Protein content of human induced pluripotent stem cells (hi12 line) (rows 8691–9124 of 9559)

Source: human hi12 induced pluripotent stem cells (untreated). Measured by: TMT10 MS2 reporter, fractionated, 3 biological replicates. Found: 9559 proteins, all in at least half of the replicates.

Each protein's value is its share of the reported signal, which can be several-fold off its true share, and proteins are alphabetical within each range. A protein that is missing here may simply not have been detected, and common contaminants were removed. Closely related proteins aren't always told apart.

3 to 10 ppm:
- Angiotensin-converting enzyme (ACE)
- Disintegrin and metalloproteinase domain-containing protein 19 (ADAM19)
- Double-stranded RNA-specific editase 1 (ADARB1)
- Ankyrin repeat domain-containing protein 33B (ANKRD33B)
- Rho GDP-dissociation inhibitor 2 (ARHGDIB)
- Rho guanine nucleotide exchange factor 17 (ARHGEF17)
- Sarcoplasmic/endoplasmic reticulum calcium ATPase regulator ARLN (ARLN)
- Armadillo repeat-containing protein 5 (ARMC5)
- Cyclic AMP-dependent transcription factor ATF-6 beta (ATF6B)
- V-type proton ATPase subunit G 2 (ATP6V1G2)
- Phospholipid-transporting ATPase ID (ATP8B2)
- BBSome complex member BBS1 (BBS1)
- Biglycan (BGN)
- Cerebellin-1 (CBLN1)
- Cyclin-C (CCNC)
- G1/S-specific cyclin-E1 (CCNE1)
- Cadherin EGF LAG seven-pass G-type receptor 3 (CELSR3)
- Collagen alpha-1(XXII) chain (COL22A1)
- Collagen alpha-3(IX) chain (COL9A3)
- Carboxypeptidase Q (CPQ)
- Cyclic AMP-responsive element-binding protein 5 (CREB5)
- CREB/ATF bZIP transcription factor (CREBZF)
- Sterol 26-hydroxylase, mitochondrial (CYP27A1)
- Cytohesin-3 (CYTH3)
- Dapper homolog 1 (DACT1)
- Diacylglycerol O-acyltransferase 1 (DGAT1)
- Zinc finger protein neuro-d4 (DPF1)
- A-type potassium channel modulatory protein DPP6 (DPP6)
- Dynein light chain Tctex-type 3 (DYNLT3)
- EP300-interacting inhibitor of differentiation 2 (EID2)
- EMILIN-3 (EMILIN3)
- Epithelial membrane protein 3 (EMP3)
- F-box only protein 9 (FBXO9)
- Fibroblast growth factor 1 (FGF1)
- Polypeptide N-acetylgalactosaminyltransferase 16 (GALNT16)
- GRB2-associated and regulator of MAPK protein 1 (GAREM1)
- Guanine nucleotide-binding protein G(I)/G(S)/G(O) subunit gamma-3 (GNG3)
- IgLON family member 5 (IGLON5)
- Putative transmembrane protein INAFM2 (INAFM2)
- Insulin receptor substrate 4 (IRS4)
- Interferon-stimulated gene 20 kDa protein (ISG20)
- BTB/POZ domain-containing protein KCTD2 (KCTD2)
- Lysosomal-associated transmembrane protein 4A (LAPTM4A)
- LHFPL tetraspan subfamily member 2 protein (LHFPL2)
- Transcription factor MafK (MAFK)
- Migration and invasion-inhibitory protein (MIIP)
- Tectonic-like complex member MKS1 (MKS1)
- MLX-interacting protein (MLXIP)
- Vacuolar fusion protein MON1 homolog A (MON1A)
- Protein MTSS 2 (MTSS2)
- Myosin-11 (MYH11)
- 2'-5'-oligoadenylate synthase 3 (OAS3)
- Serine/threonine-protein kinase PAK 6 (PAK6)
- Protein mono-ADP-ribosyltransferase PARP8 (PARP8)
- Proprotein convertase subtilisin/kexin type 9 (PCSK9)
- E3 ubiquitin-protein ligase pellino homolog 1 (PELI1)
- Peroxisome assembly protein 12 (PEX12)
- Polyhomeotic-like protein 2 (PHC2)
- Piwi-like protein 2 (PIWIL2)
- Plakophilin-1 (PKP1)
- Group 3 secretory phospholipase A2 (PLA2G3)
- PI-PLC X domain-containing protein 3 (PLCXD3)
- Inositol hexakisphosphate and diphosphoinositol-pentakisphosphate kinase 1 (PPIP5K1)
- Protein phosphatase 1D (PPM1D)
- PRELI domain containing protein 3B (PRELID3B)
- Ras-related protein Rab-37 (RAB37)
- Calcipressin-3 (RCAN3)
- Ral guanine nucleotide dissociation stimulator-like 3 (RGL3)
- Regucalcin (RGN)
- Rho-related GTP-binding protein RhoU (RHOU)
- Ras and Rab interactor 1 (RIN1)
- 2-5A-dependent ribonuclease (RNASEL)
- E3 ubiquitin-protein ligase RNF166 (RNF166)
- RNA pseudouridylate synthase domain-containing protein 1 (RPUSD1)
- Ribitol-5-phosphate xylosyltransferase 1 (RXYLT1)
- Protein Smaug homolog 1 (SAMD4A)
- Sphingomyelin synthase-related protein 1 (SAMD8)
- SH2 domain-containing protein 3C (SH2D3C)
- Protein Shroom4 (SHROOM4)
- Solute carrier family 25 member 44 (SLC25A44)
- Transporter (SLC6A9)
- SPARC-related modular calcium-binding protein 2 (SMOC2)
- SLIT-ROBO Rho GTPase-activating protein 3 (SRGAP3)
- Serine/threonine-protein kinase 36 (STK36)
- Striatin-interacting protein 2 (STRIP2)
- Rho GTPase-activating protein SYDE2 (SYDE2)
- Synaptotagmin-7 (SYT7)
- TBC1 domain family member 8 (TBC1D8)
- TANK-binding kinase 1-binding protein 1 (TBKBP1)
- Acyl-coenzyme A thioesterase THEM4 (THEM4)
- Mitochondrial import inner membrane translocase subunit Tim17-A (TIMM17A)
- Transducin-like enhancer protein 2 (TLE2)
- Transmembrane protein 17 (TMEM17)
- Transmembrane protein 186 (TMEM186)
- Tumor necrosis factor receptor superfamily member 11A (TNFRSF11A)
- Tumor necrosis factor receptor superfamily member 1A (TNFRSF1A)
- Poly [ADP-ribose] polymerase tankyrase-2 (TNKS2)
- Tubulin polyglutamylase complex subunit 1 (TPGS1)
- E3 ubiquitin ligase TRAF3IP2 (TRAF3IP2)
- Tubulin epsilon chain (TUBE1)
- Ubiquitin carboxyl-terminal hydrolase 12 (USP12)
- U3 small nucleolar RNA-associated protein 14 homolog C (UTP14C)
- Zinc finger and BTB domain-containing protein 8A (ZBTB8A)
- Zinc finger protein 1 homolog (ZFP1)
- Zinc finger protein with KRAB and SCAN domains 2 (ZKSCAN2)
- Zinc finger MYND domain-containing protein 19 (ZMYND19)
- Zinc finger protein 264 (ZNF264)
- Zinc finger protein 267 (ZNF267)
- Zinc finger protein 426 (ZNF426)
- Zinc finger protein 518B (ZNF518B)
- Zinc finger protein 557 (ZNF557)
- Zinc finger protein 566 (ZNF566)
- Zinc finger protein 614 (ZNF614)
- Zinc finger protein 675 (ZNF675)
- Zinc finger protein 678 (ZNF678)
- Zinc finger protein 738 (ZNF738)
- Zinc finger protein 746 (ZNF746/ZNF767P/ZNF783)
- Zinc finger protein 776 (ZNF776)
- Zinc finger protein 892 (ZNF892)

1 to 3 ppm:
- Alpha/beta hydrolase domain-containing protein 17A (ABHD17A)
- ABI gene family member 3 (ABI3)
- Ankyrin repeat- and BTB/POZ domain-containing protein 3 (ABTB3)
- Actin maturation protease (ACTMAP)
- A disintegrin and metalloproteinase with thrombospondin motifs 12 (ADAMTS12)
- ADAMTS-like protein 4 (ADAMTSL4)
- Manganese-dependent ADP-ribose/CDP-alcohol diphosphatase (ADPRM)
- Alpha-2A adrenergic receptor (ADRA2A)
- 1-acyl-sn-glycerol-3-phosphate acyltransferase gamma (AGPAT3)
- A-kinase anchor protein 5 (AKAP5)
- Retinaldehyde dehydrogenase 3 (ALDH1A3)
- Alkaline phosphatase, germ cell type (ALPG/ALPP)
- Angiomotin (AMOT)
- Angiopoietin-related protein 2 (ANGPTL2)
- Adenine nucleotide translocase lysine N-methyltransferase (ANTKMT)
- Annexin A9 (ANXA9)
- AP-5 complex subunit beta-1 (AP5B1)
- AP-5 complex subunit sigma-1 (AP5S1)
- Apelin receptor (APLNR)
- ADP-ribosylation factor-like protein 13B (ARL13B)
- Arylsulfatase A (ARSA)
- Ecto-ADP-ribosyltransferase 5 (ART5)
- Cysteine protease ATG4A (ATG4A)
- Mitochondrial inner membrane protease ATP23 homolog (ATP23)
- V-type proton ATPase 116 kDa subunit a 4 (ATP6V0A4)
- Ataxin-7-like protein 2 (ATXN7L2)
- Axin-1 (AXIN1)
- Antizyme inhibitor 1 (AZIN1)
- Beta-1,3-galactosyltransferase 1 (B3GALT1)
- Beta-1,3-galactosyltransferase 5 (B3GALT5)
- Beta-1,4-galactosyltransferase 6 (B4GALT6)
- Bcl-2-like protein 11 (BCL2L11)
- Bone morphogenetic protein receptor type-2 (BMPR2)
- BCL2/adenovirus E1B 19 kDa protein-interacting protein 3 (BNIP3)
- Serine/threonine-protein kinase BRSK1 (BRSK1)
- B box and SPRY domain-containing protein (BSPRY)
- UPF0669 protein C6orf120 (C6orf120)
- Uncharacterized protein C7orf57 (C7orf57)
- Carbonic anhydrase-related protein (CA8)
- Caspase-10 (CASP10)
- Chromobox protein homolog 8 (CBX8)
- Protein chibby homolog 1 (CBY1)
- Coiled-coil domain-containing protein 112 (CCDC112)
- Cyclin-Q (CCNQ)
- Centriole, cilia and spindle-associated protein (CCSAP)
- Cyclin-dependent kinase inhibitor 1C (CDKN1C)
- Cell adhesion molecule-related/down-regulated by oncogenes (CDON)
- Cerberus (CER1)
- Cholinephosphotransferase 1 (CHPT1)
- Carbohydrate sulfotransferase 12 (CHST12)
- CBY1-interacting BAR domain-containing protein 1 (CIBAR1)
- Creatine kinase M-type (CKM)
- H(+)/Cl(-) exchange transporter 5 (CLCN5)
- Claudin-3 (CLDN3)
- CAP-Gly domain-containing linker protein 3 (CLIP3)
- Contactin-associated protein-like 3 (CNTNAP3/CNTNAP3B)
- Centrobin (CNTROB)
- Cytochrome c oxidase assembly factor 5 (COA5)
- Coenzyme Q-binding protein COQ10 homolog B, mitochondrial (COQ10B/COQ10A)
- Cytochrome c oxidase subunit 6A1, mitochondrial (COX6A1)
- Cyclic AMP-responsive element-binding protein 3-like protein 1 (CREB3L1)
- Cyclic AMP-responsive element-binding protein 3-like protein 2 (CREB3L2)
- Chondroitin sulfate N-acetylgalactosaminyltransferase 2 (CSGALNACT2)
- CUB and sushi domain-containing protein 2 (CSMD2)
- Casein kinase I isoform gamma-1 (CSNK1G1)
- CTD nuclear envelope phosphatase 1 (CTDNEP1)
- Carboxy-terminal domain RNA polymerase II polypeptide A small phosphatase 1 (CTDSP1)
- Cytohesin-1 (CYTH1)
- Death-associated protein kinase 2 (DAPK2)
- DDB1- and CUL4-associated factor 4 (DCAF4)
- Discoidin, CUB and LCCL domain-containing protein 1 (DCBLD1)
- DENN domain-containing protein 2C (DENND2C)
- Diacylglycerol kinase theta (DGKQ)
- Divergent protein kinase domain 1B (DIPK1B)
- Dynein axonemal assembly factor 4 (DNAAF4)
- Deoxyribonuclease-1-like 1 (DNASE1L1)
- Inactive dipeptidyl peptidase 10 (DPP10)
- DNA damage-regulated autophagy modulator protein 2 (DRAM2)
- Dual specificity protein phosphatase 6 (DUSP6)
- ELL-associated factor 2 (EAF2)
- Ectodysplasin-A (EDA)
- ER degradation-enhancing alpha-mannosidase-like protein 1 (EDEM1)
- Endonuclease/exonuclease/phosphatase family domain-containing protein 1 (EEPD1)
- Ephrin-B1 (EFNB1)
- Enkurin domain-containing protein 1 (ENKD1)
- Endosomal transmembrane epsin interactor 1 (ENTREP1)
- Ephrin type-B receptor 1 (EPHB1)
- ETS translocation variant 5 (ETV5/ETV4)
- Fanconi anemia core complex-associated protein 20 (FAAP20)
- Fatty acid-binding protein, liver (FABP1)
- Protein FAM171A1 (FAM171A1)
- Fanconi anemia group F protein (FANCF)
- F-box/LRR-repeat protein 2 (FBXL2)
- F-box/LRR-repeat protein 3 (FBXL3)
- F-box/LRR-repeat protein 4 (FBXL4)
- F-box only protein 10 (FBXO10)
- F-box/WD repeat-containing protein 9 (FBXW9)
- Fermitin family homolog 3 (FERMT3)
- Filamin A-interacting protein 1-like (FILIP1L)
- Forkhead box protein H1 (FOXH1)
- Forkhead box protein J2 (FOXJ2)
- Forkhead box protein N2 (FOXN2)
- Forkhead box protein O4 (FOXO4)
- GAS2-like protein 1 (GAS2L1)
- Beta-1,3-galactosyl-O-glycosyl-glycoprotein beta-1,6-N-acetylglucosaminyltransferase 4 (GCNT4)
- Beta-galactosidase-1-like protein 2 (GLB1L2)
- Glioma pathogenesis-related protein 1 (GLIPR1)
- Glycerol-3-phosphate acyltransferase 1, mitochondrial (GPAM)
- Glycerol-3-phosphate acyltransferase 3 (GPAT3)
- Protein GREB1 (GREB1)
- Grainyhead-like protein 1 homolog (GRHL1)
- Gasdermin-A (GSDMA)
- GSK3B-interacting protein (GSKIP)
- Hydroxyacylglutathione hydrolase-like protein (HAGHL)
- Heparanase (HPSE)
- Heat shock 70 kDa protein 12B (HSPA12B)
- Intraflagellar transport protein 43 homolog (IFT43)
- Intraflagellar transport protein 80 homolog (IFT80)
- Interleukin-1 receptor accessory protein (IL1RAP)
- Interleukin-27 receptor subunit alpha (IL27RA)
- Mitochondrial inner membrane protease subunit 1 (IMMP1L)
- Mitochondrial inner membrane protease subunit 2 (IMMP2L)
- INO80 complex subunit B (INO80B)
- Inositol polyphosphate 1-phosphatase (INPP1)
- Integrator complex subunit 6-like (INTS6L)
- Actin-binding protein IPP (IPP)
- Interleukin-1 receptor-associated kinase 3 (IRAK3)
- Transcription factor Jun (JUN)
- BTB/POZ domain-containing adapter for CUL3-mediated RhoA degradation protein 1 (KCTD13)
- BTB/POZ domain-containing protein KCTD18 (KCTD18)
- BTB/POZ domain-containing protein KCTD20 (KCTD20)
- BTB/POZ domain-containing protein KCTD8 (KCTD8)
- Uncharacterized protein KIAA0232 (KIAA0232)
- Krueppel-like factor 13 (KLF13)
- Kelch-like protein 17 (KLHL17)
- Histone-lysine N-methyltransferase KMT5B (KMT5B)
- Ragulator complex protein LAMTOR5 (LAMTOR5)
- Serine/threonine-protein kinase LATS2 (LATS2)
- Protein LDOC1 (LDOC1)
- Galectin-7 (LGALS7)
- Lipoyl amidotransferase LIPT1, mitochondrial (LIPT1)
- LIX1-like protein (LIX1L)
- Phosphatidate phosphatase LPIN1 (LPIN1)
- Leucine-rich repeat-containing protein 49 (LRRC49)
- serine--tRNA ligase (M0R2C6)
- Melanoma-associated antigen H1 (MAGEH1)
- Mastermind-like protein 2 (MAML2)
- MAP7 domain-containing protein 2 (MAP7D2)
- Microtubule-associated serine/threonine-protein kinase 3 (MAST3)
- Matrilin-3 (MATN3)
- Multiple coagulation factor deficiency protein 2 (MCFD2)
- Nuclear protein MDM1 (MDM1)
- E3 ubiquitin-protein ligase Mdm2 (MDM2)
- Protein Mdm4 (MDM4)
- Tyrosine-protein kinase Mer (MERTK)
- Major facilitator superfamily domain-containing protein 8 (MFSD8)
- M-phase-specific PLK1-interacting protein (MPLKIP)
- Hepatocyte growth factor-like protein (MST1)
- NADH-ubiquinone oxidoreductase chain 1 (MT-ND1)
- Structure-specific endonuclease subunit MUS81 (MUS81)
- Interferon-induced GTP-binding protein Mx1 (MX1)
- Neurocan core protein (NCAN)
- Necdin (NDN)
- Nuclear factor erythroid 2-related factor 3 (NFE2L3)
- Uncharacterized protein NKAPD1 (NKAPD1)
- Nephrocystin-3 (NPHP3)
- Nuclear pore complex-interacting protein family member A9 (NPIPA9/NPIPA3/NPIPA8/…)
- Nuclear receptor-interacting protein 1 (NRIP1)
- Nuclear receptor-interacting protein 3 (NRIP3)
- Putative methyltransferase NSUN5C (NSUN5P2)
- Putative methyltransferase NSUN7 (NSUN7)
- 5'-nucleotidase (NT5E)
- Neurotrimin (NTM)
- Uridine diphosphate glucose pyrophosphatase NUDT22 (NUDT22)
- Outer dynein arm-docking complex subunit 4 (ODAD4)
- Mimecan (OGN)
- Olfactomedin-like protein 2B (OLFML2B)
- Poly(rC)-binding protein 4 (PCBP4)
- Protocadherin alpha-9 (PCDHA9/PCDHA7/PCDHA6/…)
- PDZ domain-containing protein 2 (PDZD2)
- Peroxisomal membrane protein PEX16 (PEX16)
- Protein-glucosylgalactosylhydroxylysine glucosidase (PGGHG)
- Pleckstrin homology-like domain family A member 3 (PHLDA3)
- PH domain leucine-rich repeat-containing protein phosphatase 2 (PHLPP2)
- GPI ethanolamine phosphate transferase 3, catalytic subunit (PIGO)
- Phosphatidylinositol N-acetylglucosaminyltransferase subunit Q (PIGQ)
- Polymeric immunoglobulin receptor (PIGR)
- Pleckstrin homology domain-containing family G member 5 (PLEKHG5)
- Pleckstrin homology domain-containing family H member 1 (PLEKHH1)
- Plexin-A2 (PLXNA2)
- Paraneoplastic antigen Ma2 (PNMA2)
- POTE ankyrin domain family member I (POTEI)
- POU domain, class 3, transcription factor 1 (POU3F1)
- Peroxisome proliferator-activated receptor delta (PPARD)
- Protein phosphatase 1 regulatory subunit 15B (PPP1R15B)
- Protein phosphatase 1 regulatory inhibitor subunit 16B (PPP1R16B)
- Serine/threonine-protein phosphatase 2A regulatory subunit B'' subunit gamma (PPP2R3C)
- 5'-AMP-activated protein kinase subunit gamma-2 (PRKAG2)
- cAMP-dependent protein kinase catalytic subunit PRKX (PRKX)
- Presenilin-2 (PSEN2)
- Protein-tyrosine kinase 2-beta (PTK2B)
- Protein tyrosine phosphatase type IVA 1 (PTP4A1)
- Ras-related protein Rab-6D (RAB6D)
- DNA repair protein RAD51 homolog 2 (RAD51B)
- Ran-binding protein 17 (RANBP17)
- Retinoic acid receptor alpha (RARA)
- Ras-like protein family member 12 (RASL12)
- RB-associated KRAB zinc finger protein (RBAK)
- RNA binding motif protein 23 (RBM23)
- RCC1 and BTB domain-containing protein 2 (RCBTB2)
- RNA exonuclease 5 (REXO5)
- Refilin-A (RFLNA)
- E3 ubiquitin-protein ligase RNF135 (RNF135)
- E3 ubiquitin-protein ligase RNF185 (RNF185)
- Ras-related GTP-binding protein D (RRAGD)
- Reticulon-4 receptor-like 2 (RTN4RL2)
- Scavenger receptor class A member 3 (SCARA3)
- Protein sidekick-1 (SDK1)
- SEC14-like protein 4 (SEC14L4)
- SET domain-containing protein 9 (SETD9)
- SH2 domain-containing protein 5 (SH2D5)
- SUMO-interacting motif-containing protein 1 (SIMC1)
- Monocarboxylate transporter 9 (SLC16A9)
- MFS-type transporter SLC18B1 (SLC18B1)
- Sodium-independent sulfate anion transporter (SLC26A11)
- Solute carrier family 2, facilitated glucose transporter member 6 (SLC2A6)
- Solute carrier organic anion transporter family member 2A1 (SLCO2A1)
- SMC5-SMC6 complex localization factor protein 2 (SLF2)
- Protein SLX4IP (SLX4IP)
- Small integral membrane protein 19 (SMIM19)
- Small integral membrane protein 7 (SMIM7)
- Zinc finger protein SNAI1 (SNAI1)
- Sorting nexin-24 (SNX24)
- Speriolin-like protein (SPATC1L)
- Signal peptide peptidase-like 3 (SPPL3)
- DNA-dependent metalloprotease SPRTN (SPRTN)
- SRC kinase signaling inhibitor 1 (SRCIN1)
- Polyprenal reductase (SRD5A3)
- Sterol regulatory element-binding protein 1 (SREBF1)
- CMP-N-acetylneuraminate-beta-galactosamide-alpha-2,3-sialyltransferase 4 (ST3GAL4)
- Type 2 lactosamine alpha-2,3-sialyltransferase (ST3GAL6)
- Serine/threonine-protein kinase 32C (STK32C)
- Syntaxin-binding protein 5 (STXBP5)
- Serine/threonine/tyrosine-interacting-like protein 1 (STYXL1)
- Synaptogyrin-3 (SYNGR3)
- Synaptotagmin-11 (SYT11)
- TGF-beta-activated kinase 1 and MAP3K7-binding protein 3 (TAB3)
- TBC1 domain family member 14 (TBC1D14)
- Tectonic-2 (TCTN2)
- Teneurin-4 (TENM4)
- Homeobox protein TGIF2 (TGIF2)
- Transmembrane protein 132A (TMEM132A)
- Transmembrane protein 169 (TMEM169)
- Transmembrane protein 242 (TMEM242)
- Transmembrane protein 256 (TMEM256)
- Cell cycle control protein 50B (TMEM30B)
- Transmembrane protein 92 (TMEM92)
- Tumor necrosis factor alpha-induced protein 3 (TNFAIP3)
- Tumor necrosis factor-inducible gene 6 protein (TNFAIP6)
- Tumor necrosis factor receptor superfamily member 10D (TNFRSF10D)
- TNFAIP3-interacting protein 2 (TNIP2)
- Trinucleotide repeat-containing gene 6C protein (TNRC6C)
- Protein Tob1 (TOB1)
- Two pore channel protein 1 (TPCN1)
- E3 ubiquitin-protein ligase TRIM35 (TRIM35)
- E3 ubiquitin-protein ligase TRIM62 (TRIM62)
- Tetraspanin-5 (TSPAN5)
- Testis-specific Y-encoded-like protein 4 (TSPYL4)
- Tetratricopeptide repeat protein 39A (TTC39A)
- Tubulin delta chain (TUBD1)
- Ubiquitin-conjugating enzyme E2 Q2 (UBE2Q2)
- Ufm1-specific protease 1 (UFSP1)
- Netrin receptor UNC5D (UNC5D)
- Ubiquitin carboxyl-terminal hydrolase 31 (USP31)
- Ubiquitin carboxyl-terminal hydrolase 51 (USP51)
- Protein N-lysine methyltransferase METTL21D (VCPKMT)
- WD repeat-containing protein 90 (WDR90)
- WAP four-disulfide core domain protein 2 (WFDC2)
- Carbohydrate deacetylase (YDJC)
- Zinc finger and BTB domain-containing protein 46 (ZBTB46)
- Zinc finger CCHC domain-containing protein 14 (ZCCHC14)
- Zinc finger CCHC domain-containing protein 2 (ZCCHC2)
- Zinc finger protein ZFAT (ZFAT)
- Zinc finger homeobox protein 3 (ZFHX3)
- Zinc finger matrin-type protein 3 (ZMAT3)
- Zinc finger MIZ domain-containing protein 2 (ZMIZ2)
- Zinc finger protein 124 (ZNF124)
- Zinc finger protein 136 (ZNF136)
- Zinc finger protein 16 (ZNF16)
- Zinc finger protein 234 (ZNF234)
- Zinc finger protein 296 (ZNF296)
- Zinc finger protein 335 (ZNF335)
- Zinc finger protein 358 (ZNF358)
- Zinc finger protein 408 (ZNF408)
- Zinc finger protein 484 (ZNF484)
- Zinc finger protein 486 (ZNF486)
- Zinc finger protein 510 (ZNF510)
- Zinc finger protein 595 (ZNF595)
- Zinc finger protein 597 (ZNF597)
- Zinc finger protein 606 (ZNF606)
- Zinc finger protein 611 (ZNF611)
- Zinc finger protein 669 (ZNF669)
- Zinc finger protein 692 (ZNF692)
- Zinc finger protein 721 (ZNF721)
- Putative zinc finger protein 730 (ZNF730)
- Zinc finger protein 74 (ZNF74)
- Zinc finger protein 771 (ZNF771)
- Zinc finger protein 775 (ZNF775)
- Zinc finger protein 777 (ZNF777)
- Zinc finger protein 805 (ZNF805)
- Zinc finger protein 852 (ZNF852)
- Ubiquitin thioesterase ZRANB1 (ZRANB1)
- Zinc finger and SCAN domain-containing protein 2 (ZSCAN2)
- Zinc finger and SCAN domain-containing protein 29 (ZSCAN29)
- Zinc finger SWIM domain-containing protein 3 (ZSWIM3)